CHLRE_09g395650v5, Rieske-like [2Fe-2S] domain-containing protein in Chlamydomonas reinhardtii

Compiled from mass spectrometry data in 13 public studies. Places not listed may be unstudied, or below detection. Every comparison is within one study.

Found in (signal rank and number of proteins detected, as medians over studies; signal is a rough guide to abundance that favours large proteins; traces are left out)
- cultured cells  no. 1500 of 3000 (11 studies, middle half 1200 to 2000)

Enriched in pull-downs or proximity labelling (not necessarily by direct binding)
- HA-tagged uS3 pull-down (chloramphenicol) vs wild-type untagged control pull-down [anti-HA pull-downs from Chlamydomonas reinhardtii cells]: quantified only in uS3 chloramphenicol (n=3)
- uL5c-HA pull-down vs untagged control, both after 15 min at 40 °C [anti-HA pull-downs of plastid ribosomes (uL5c-HA) from Chlamydomonas reinhardtii CC-1690 cells vs anti-HA pull-downs from Chlamydomonas reinhardtii CC-1690 cells without HA-tagged protein]: 4.5x (n=3)